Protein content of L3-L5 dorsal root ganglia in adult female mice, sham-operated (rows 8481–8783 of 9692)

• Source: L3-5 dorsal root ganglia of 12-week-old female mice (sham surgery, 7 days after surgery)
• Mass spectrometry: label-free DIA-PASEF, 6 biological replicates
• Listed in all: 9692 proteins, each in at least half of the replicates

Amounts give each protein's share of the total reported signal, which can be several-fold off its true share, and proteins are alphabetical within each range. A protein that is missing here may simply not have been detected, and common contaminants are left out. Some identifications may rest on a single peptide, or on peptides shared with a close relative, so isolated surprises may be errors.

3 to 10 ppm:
gene	protein id	protein
Abcc10	Q8R4P9	ATP-binding cassette sub-family C member 10
Abraxas1	Q8BPZ8	BRCA1-A complex subunit Abraxas 1
Actr6	Q9D864	Actin-related protein 6
Acvr2a	P27038	Activin receptor type-2A
Acvrl1	Q61288	Activin receptor type-1-like
Adam19	O35674	Disintegrin and metalloproteinase domain-containing protein 19
Adamtsl1	Q8BLI0	ADAMTS-like protein 1
Ahdc1	Q6PAL7	Transcription factor Gibbin
Akap7	Akap7	
Amd1/Amd2	P0DMN7	S-adenosylmethionine decarboxylase proenzyme 1
Anapc11	Q9CPX9	Anaphase-promoting complex subunit 11
Ap5s1	Q9D742	AP-5 complex subunit sigma-1
Apbb2	Q9DBR4	Amyloid beta precursor protein binding family B member 2
Arhgap11a	Q80Y19	Rho GTPase-activating protein 11A
Arl5b	Q9D4P0	ADP-ribosylation factor-like protein 5B
Arnt2	Q61324	Aryl hydrocarbon receptor nuclear translocator 2
Arpp21	Q9DCB4	cAMP-regulated phosphoprotein 21
Asap3	Q5U464	Arf-GAP with SH3 domain, ANK repeat and PH domain-containing protein 3
Atf6	F6VAN0	Cyclic AMP-dependent transcription factor ATF-6 alpha
Atg14	Q8CDJ3	Beclin 1-associated autophagy-related key regulator
Atg4c	Q811C2	Cysteine protease ATG4C
B3galt4	Q9Z0F0	Beta-1,3-galactosyltransferase 4
Bicral	Q8CHH5	BRD4-interacting chromatin-remodeling complex-associated protein-like
Bmi1	P25916	Polycomb complex protein BMI-1
Bnc2	Q8BMQ3	Zinc finger protein basonuclin-2
Brd1	G5E8P1	Bromodomain-containing protein 1
Btbd9	Q8C726	BTB/POZ domain-containing protein 9
Calcb	Q99MP3	Calcitonin gene-related peptide 2
Ccdc85a	Q5SP85	Coiled-coil domain-containing protein 85A
Cd180	Q62192	CD180 antigen
Cd302	Q9DCG2	CD302 antigen
Cdan1	Q8CC12	Codanin-1
Cdh10	P70408	Cadherin-10
Cdk20	Q9JHU3	Cyclin-dependent kinase 20
Cdkl4	Q3TZA2	Cyclin-dependent kinase-like 4
Cenpc	P49452	Centromere protein C
Cep104	Q80V31	Centrosomal protein of 104 kDa
Cfap300	Q8CC70	Cilia- and flagella-associated protein 300
Chad	O55226	Chondroadherin
Chd1l	Q9CXF7	Chromodomain-helicase-DNA-binding protein 1-like
Chpf	Q6IQX7	Chondroitin sulfate synthase 2
Cldn12	Q9ET43	Claudin-12
Clstn2	Q9ER65	Calsyntenin-2
Cnep1r1	Q3UJ81	Nuclear envelope phosphatase-regulatory subunit 1
Coa8	Q9CQW7	Cytochrome c oxidase assembly factor 8
Cox18	Q8VC74	Cytochrome c oxidase assembly protein COX18, mitochondrial
Cry2	Q9R194	Cryptochrome-2
Cyp2f2	P33267	Cytochrome P450 2F2
Cyp2u1	Q9CX98	Cytochrome P450 2U1
Dck	P43346	Deoxycytidine kinase
Ddr2	Q62371	Discoidin domain-containing receptor 2
Ddx25	Q9QY15	ATP-dependent RNA helicase DDX25
Depdc7	Q91WS7	DEP domain-containing protein 7
Dgcr2	P98154	Integral membrane protein DGCR2/IDD
Dhx58	Q99J87	ATP-dependent RNA helicase DHX58
Dipk1a	Q9D6I7	Divergent protein kinase domain 1A
Dnajb8	Q9QYI7	DnaJ homolog subfamily B member 8
Dnajb9	Q9QYI6	DnaJ homolog subfamily B member 9
Dnajc4	Q9D844	DnaJ homolog subfamily C member 4
Dnase1l1	Q9D7J6	Deoxyribonuclease-1-like 1
Dnmbp	Q6TXD4	Dynamin-binding protein
Dnmt3a	O88508	DNA (cytosine-5)-methyltransferase 3A
Dusp12	Q9D0T2	Dual specificity protein phosphatase 12
Dync2li1	Q8K0T2	Cytoplasmic dynein 2 light intermediate chain 1
Dyrk1b	Q9Z188	Dual specificity tyrosine-phosphorylation-regulated kinase 1B
Ebf3/Ebf4	O08791	Transcription factor COE3
Eif1ad	Q3THJ3	Probable RNA-binding protein EIF1AD
Enpp3	Q6DYE8	Ectonucleotide pyrophosphatase/phosphodiesterase family member 3
Epc1	Q8C9X6	Enhancer of polycomb homolog 1
Ercc5	P35689	DNA excision repair protein ERCC-5
Esrra	O08580	Steroid hormone receptor ERR1
Fam118b	Q8C569	Protein FAM118B
Fam219b	Q14DQ1	Protein FAM219B
Fbh1	Q8K2I9	F-box DNA helicase 1
Fbxl17	Q9QZN1	F-box/LRR-repeat protein 17
Fbxo27	Q6DIA9	F-box only protein 27
Fbxw5	Q9QXW2	F-box/WD repeat-containing protein 5
Fhdc1	Q3ULZ2	FH2 domain-containing protein 1
Fmn1	Q05860	Formin-1
Foxc1	Q61572	Forkhead box protein C1
Foxn3	Q499D0	Forkhead box protein N3
Fv4	P11370	Retrovirus-related Env polyprotein from Fv-4 locus
Fxyd7	P59648	FXYD domain-containing ion transport regulator 7
Fyb1	O35601	FYN-binding protein 1
Gabpb2	P81069	GA-binding protein subunit beta-2
Gatad1	Q920S3	GATA zinc finger domain-containing protein 1
Gemin2	Q9CQQ4	Gem-associated protein 2
Gemin8	Q8BHE1	Gem-associated protein 8
Gid4	Q9CPY6	Glucose-induced degradation protein 4 homolog
Glmp	Q9JHJ3	Glycosylated lysosomal membrane protein
GOLGA7B	Q9D428	Golgin subfamily A member 7B
Gp1bb	P56400	Platelet glycoprotein Ib beta chain
Gpatch1	Q9DBM1	G patch domain-containing protein 1
Gpr137b	Q8BNQ3	Integral membrane protein GPR137B
Gpr149	Q3UVY1	Probable G-protein coupled receptor 149
Grik3	B1AS29	Glutamate receptor ionotropic, kainate 3
Gtpbp6	Q3U6U5	Putative GTP-binding protein 6
Haus8	Q99L00	HAUS augmin-like complex subunit 8
Herc6	F2Z461	E3 ISG15--protein ligase Herc6
Hira	Q61666	Protein HIRA
Hmces	Q8R1M0	Abasic site processing protein HMCES
Ifi30	Q9ESY9	Gamma-interferon-inducible lysosomal thiol reductase
Ifitm1	Q9D103	Interferon-induced transmembrane protein 1
Ift43	Q9DA69	Intraflagellar transport protein 43 homolog
Igf2	P09535	Insulin-like growth factor 2
Ikzf1/Ikzf2/Ikzf3	Q03267	DNA-binding protein Ikaros
Ing3	Q8VEK6	Inhibitor of growth protein 3
Inpp4b	Q6P1Y8	Type II inositol 3,4-bisphosphate 4-phosphatase
Ippk	Q6P1C1	Inositol-pentakisphosphate 2-kinase
Irag1	Q9WUX5	Inositol 1,4,5-triphosphate receptor associated 1
Irf6	P97431	Interferon regulatory factor 6
Jph2	Q9ET78	Junctophilin-2
Jund	P15066	Transcription factor JunD
Kcnc1	P15388	Voltage-gated potassium channel KCNC1
Kcnd3	Q9Z0V1	A-type voltage-gated potassium channel KCND3
Kcnip2	Q9JJ69	A-type potassium channel modulatory protein KCNIP2
Kdm1b	Q8CIG3	Lysine-specific histone demethylase 1B
Kdm4b	Q91VY5	Lysine-specific demethylase 4B
Kdm6a	O70546	Lysine-specific demethylase 6A
Kif21b	Q9QXL1	Kinesin-like protein KIF21B
Kif26b	Q7TNC6	Kinesin-like protein KIF26B
Klc3	Q91W40	Kinesin light chain 3
Klhl12	Q8BZM0	Kelch-like protein 12
Klhl17	Q6TDP3	Kelch-like protein 17
Ldlrap1	Q8C142	Low density lipoprotein receptor adapter protein 1
Lpar3	Q9EQ31	Lysophosphatidic acid receptor 3
Lrrcc1	Q69ZB0	Leucine-rich repeat and coiled-coil domain-containing protein 1
Malsu1	Q9CWV0	Mitochondrial assembly of ribosomal large subunit protein 1
Map3k9	Q3U1V8	Mitogen-activated protein kinase kinase kinase 9
Mapkapk3	Q3UMW7	MAP kinase-activated protein kinase 3
Med11	Q9D8C6	Mediator of RNA polymerase II transcription subunit 11
Mex3b/Mex3d	Q69Z36	RNA-binding protein MEX3B
Mfhas1	Q3V1N1	Malignant fibrous histiocytoma-amplified sequence 1 homolog
Mfsd6	Q8CBH5	Major facilitator superfamily domain-containing protein 6
Mkrn1	Q9QXP6	E3 ubiquitin-protein ligase makorin-1
Mmrn1	B2RPV6	Multimerin-1
Mtfmt	Q9D799	Methionyl-tRNA formyltransferase, mitochondrial
Mtmr14	Q8VEL2	Phosphatidylinositol-3,5-bisphosphate 3-phosphatase MTMR14
Mtmr4	Q91XS1	Phosphatidylinositol-3,5-bisphosphate 3-phosphatase MTMR4
Mup17	B5X0G2	Major urinary protein 17
Naa11	Q3UX61	N-alpha-acetyltransferase 11
Naa80	Q9R123	N-alpha-acetyltransferase 80
Nadsyn1	Q711T7	Glutamine-dependent NAD(+) synthetase
Narf	Q9CYQ7	Nuclear prelamin A recognition factor
Ncf4	P97369	Neutrophil cytosol factor 4
Ncoa3	O09000	Nuclear receptor coactivator 3
Necab3	Q9D6J4	N-terminal EF-hand calcium-binding protein 3
Nfe2l1	Q61985	Endoplasmic reticulum membrane sensor NFE2L1
Nfyb	P63139	Nuclear transcription factor Y subunit beta
Nhej1	Q3KNJ2	Non-homologous end-joining factor 1
Nkain4	Q9JMG4	Sodium/potassium-transporting ATPase subunit beta-1-interacting protein 4
Nlgn4l	B0F2B4	Neuroligin 4-like
Nsa2	Q9CR47	Ribosome biogenesis protein NSA2 homolog
Nsmce3	Q9CPR8	Non-structural maintenance of chromosomes element 3 homolog
Nsrp1	Q5NCR9	Nuclear speckle splicing regulatory protein 1
Ntng1	Q8R4G0	Netrin-G1
Nudt13	Q8JZU0	NAD(P)H pyrophosphatase NUDT13, mitochondrial
Nxt1	Q9QZV9	NTF2-related export protein 1
Nxt2	Q3UNA4	NTF2-related export protein 2
Olfm2	Q8BM13	Noelin-2
Orai1	Q8BWG9	Calcium release-activated calcium channel protein 1
Orc4	O88708	Origin recognition complex subunit 4
Ormdl1	Q921I0	ORM1-like protein 1
Osbp2	Q5QNQ6	Oxysterol-binding protein 2
Parp10	Q8CIE4	Protein mono-ADP-ribosyltransferase PARP10
Pbp2	Q8VIN1	Phosphatidylethanolamine-binding protein 2
Pcgf1	Q8R023	Polycomb group RING finger protein 1
Pcsk5	Q04592	Proprotein convertase subtilisin/kexin type 5
Pdcd7	Q9WTY1	Programmed cell death protein 7
Pex7	P97865	Peroxisomal targeting signal 2 receptor
Phf20	Q8BLG0	PHD finger protein 20
Phf8	Q80TJ7	Histone lysine demethylase PHF8
Phrf1	A6H619	PHD and RING finger domain-containing protein 1
Phtf1	Q9QZ09	Protein PHTF1
Pif1	Q80SX8	ATP-dependent DNA helicase PIF1
Pigx	Q99LV7	GPI alpha-1,4-mannosyltransferase I, stabilizing subunit
Pik3ip1	Q7TMJ8	Phosphoinositide-3-kinase-interacting protein 1
Plcxd2	B2RXA1	PI-PLC X domain-containing protein 2
Plppr2	Q8VCY8	Phospholipid phosphatase-related protein type 2
Polg2	Q9QZM2	DNA polymerase subunit gamma-2
Polr1a	O35134	DNA-directed RNA polymerase I subunit RPA1
Polr2m	Q6P6I6	DNA-directed RNA polymerase II subunit GRINL1A
Pop5	Q9DB28	Ribonuclease P/MRP protein subunit POP5
Ppp1r14b	Q62084	Protein phosphatase 1 regulatory subunit 14B
Pradc1	Q9D9N8	Protease-associated domain-containing protein 1
Prdm11	A2AGX3	PR domain-containing protein 11
Prdm16	A2A935	Histone-lysine N-methyltransferase PRDM16
Prelid3a	Q8VE85	PRELI domain containing protein 3A
Prpf18	Q8BM39	Pre-mRNA-splicing factor 18
Prr12	E9PYL2	Proline-rich protein 12
Ptgir	P43252	Prostacyclin receptor
Pus10	Q9D3U0	tRNA pseudouridine synthase Pus10
Rad1	Q9QWZ1	Cell cycle checkpoint protein RAD1
Rad9a	Q9Z0F6	Cell cycle checkpoint control protein RAD9A
Rai1	Q61818	Retinoic acid-induced protein 1
Rapgef3	Q8VCC8	Rap guanine nucleotide exchange factor 3
Rassf4	Q8CB96	Ras association domain-containing protein 4
Rbmx2	Q8R0F5	RNA-binding motif protein, X-linked 2
Retnlg	Q8K426	Resistin-like gamma
Rgl3	Q3UYI5	Ral guanine nucleotide dissociation stimulator-like 3
Rhod	P97348	Rho-related GTP-binding protein RhoD
Ric1	Q69ZJ7	Guanine nucleotide exchange factor subunit RIC1
Rilp	Q5ND29	Rab-interacting lysosomal protein
Rimbp2	Q80U40	RIMS-binding protein 2
Rin1	Q921Q7	Ras and Rab interactor 1
Rin2	Q9D684	Ras and Rab interactor 2
Ripk3	Q9QZL0	Receptor-interacting serine/threonine-protein kinase 3
Rnf139	Q7TMV1	E3 ubiquitin-protein ligase RNF139
Rnf187	Q8BFX1	E3 ubiquitin-protein ligase RNF187
Rnf34	Q99KR6	E3 ubiquitin-protein ligase RNF34
Rnf6	Q9DBU5	E3 ubiquitin-protein ligase RNF6
Rnpc3	Q3UZ01	RNA-binding region-containing protein 3
Ror1	Q9Z139	Inactive tyrosine-protein kinase transmembrane receptor ROR1
Ror2	Q9Z138	Tyrosine-protein kinase transmembrane receptor ROR2
Rpusd3	Q14AI6	Mitochondrial mRNA pseudouridine synthase Rpusd3
Rrp36	Q3UFY0	Ribosomal RNA processing protein 36 homolog
Rsl24d1	Q99L28	Probable ribosome biogenesis protein RLP24
Rundc3b	Q6PDC0	RUN domain-containing protein 3B
Rusc2	Q80U22	AP-4 complex accessory subunit RUSC2
Rwdd2b	Q99M03	RWD domain-containing protein 2B
Samd1	D3YXK1	Sterile alpha motif domain-containing protein 1
Scgn	Q91WD9	Secretagogin
Sclt1	G5E861	Sodium channel and clathrin linker 1
Scnm1	Q8K136	Sodium channel modifier 1
Scube1	Q6NZL8	Signal peptide, CUB and EGF-like domain-containing protein 1
Sdhaf4	Q8BTE0	Succinate dehydrogenase assembly factor 4, mitochondrial
Sel1l3	Q80TS8	Protein sel-1 homolog 3
Sesn1	P58006	Sestrin-1
Sgo1	Q9CXH7	Shugoshin 1
Sgpp2	Q810K3	Sphingosine-1-phosphate phosphatase 2
Shc2	Q8BMC3	SHC-transforming protein 2
Sirt1	Q923E4	NAD-dependent protein deacetylase sirtuin-1
Sirt4	Q8R216	NAD-dependent protein lipoamidase sirtuin-4, mitochondrial
Sirt6	P59941	NAD-dependent protein deacylase sirtuin-6
Skap2	Q3UND0	Src kinase-associated phosphoprotein 2
Ski	Q60698	Ski oncogene
Slc12a5/Slc12a6	Q91V14	Solute carrier family 12 member 5
Slc1a2	P43006	Excitatory amino acid transporter 2
Slc25a21	Q8BZ09	Mitochondrial 2-oxodicarboxylate carrier
Slc26a11	Q80ZD3	Sodium-independent sulfate anion transporter
Slc26a7	Q8R2Z3	Anion exchange transporter
Slc35a2	Q9R0M8	UDP-galactose translocator
Slc35c1	Q8BLX4	GDP-fucose transporter 1
Slc35f2	Q7TML3	Solute carrier family 35 member F2
Slc35g2	D3YVE8	Solute carrier family 35 member G2
Slc4a7	Q8BTY2	Sodium bicarbonate cotransporter 3
Slc5a7	Q8BGY9	High affinity choline transporter 1
Slco1a4	Q9EP96	Solute carrier organic anion transporter family member 1A4
Smarcad1	Q04692	SWI/SNF-related matrix-associated actin-dependent regulator of chromatin subfamily A containing DEAD/H box 1
Sphk1	Q8CI15	Sphingosine kinase 1
Spsb2	O88838	SPRY domain-containing SOCS box protein 2
Spty2d1	Q68FG3	Protein SPT2 homolog
St3gal3	P97325	CMP-N-acetylneuraminate-beta-1,4-galactoside alpha-2,3-sialyltransferase
Strip2	Q8C9H6	Striatin-interacting proteins 2
Stx3	Q64704	Syntaxin-3
Sufu	Q9Z0P7	Suppressor of fused homolog
Tbc1d12	Q6A039	TBC1 domain family member 12
Tbc1d30	Q69ZT9	TBC1 domain family member 30
Tbc1d8	Q9Z1A9	TBC1 domain family member 8
Tctn1	Q8BZ64	Tectonic-1
Tfb2m	Q3TL26	Dimethyladenosine transferase 2, mitochondrial
Tfe3	Q64092	Transcription factor E3
Tfpt	Q3U1J1	TCF3 fusion partner homolog
Tjap1	Q9DCD5	Tight junction-associated protein 1
Tmem164	Q6PHN7	Transmembrane protein 164
Tmem40	Q4FJU9	Transmembrane protein 40
Tmem94	Q7TSH8	Transmembrane protein 94
Tnr	Q8BYI9	Tenascin-R
Treml1	Q8K558	Trem-like transcript 1 protein
Trim41	Q5NCC3	E3 ubiquitin-protein ligase TRIM41
Trim62	Q80V85	E3 ubiquitin-protein ligase TRIM62
Tshz2	Q68FE9	Teashirt homolog 2
Ttc12	Q8BW49	Tetratricopeptide repeat protein 12
Ttc30a2	Ttc30a2	
Ttc30b	Ttc30b	
Ttyh3	Q6P5F7	Protein tweety homolog 3
Tusc1	Q673H1	Tumor suppressor candidate gene 1 protein homolog
Ube2d3	P61079	Ubiquitin-conjugating enzyme E2 D3
Ufsp1	Q9CZP0	Ufm1-specific protease 1
Uri1	Q3TLD5	Unconventional prefoldin RPB5 interactor
Ushbp1	Q8R370	Harmonin-binding protein USHBP1
Usp33	Q8R5K2	Ubiquitin carboxyl-terminal hydrolase 33
Vangl2	Q91ZD4	Vang-like protein 2
Vegfc	P97953	Vascular endothelial growth factor C
Vsig10	D3YX43	V-set and immunoglobulin domain-containing protein 10
Wdcp	Q6NV72	WD repeat and coiled-coil-containing protein
Wdr55	Q9CX97	WD repeat-containing protein 55
Wdr89	Q9D0R9	WD repeat-containing protein 89
Wnt6	P22727	Protein Wnt-6
Wrap53	Q8VC51	Telomerase Cajal body protein 1
Xpc	P51612	DNA repair protein complementing XP-C cells homolog
Xpr1	Xpr1	
Yju2	Q9D6J3	Splicing factor YJU2
Zap70	P43404	Tyrosine-protein kinase ZAP-70
Zbtb1	Q91VL9	Zinc finger and BTB domain-containing protein 1
Zmat3	O54836	Zinc finger matrin-type protein 3
Znf131	Q8K3J5	Zinc finger protein 131
Znf276	Q8CE64	Zinc finger protein 276
Znf385b	Q8BXJ8	Zinc finger protein 385B
Znf513	Q6PD29	Zinc finger protein 513
Znf536	Q8K083	Zinc finger protein 536
Znf740	Q6NZQ6	Zinc finger protein 740
Znrf1	Q91V17	E3 ubiquitin-protein ligase ZNRF1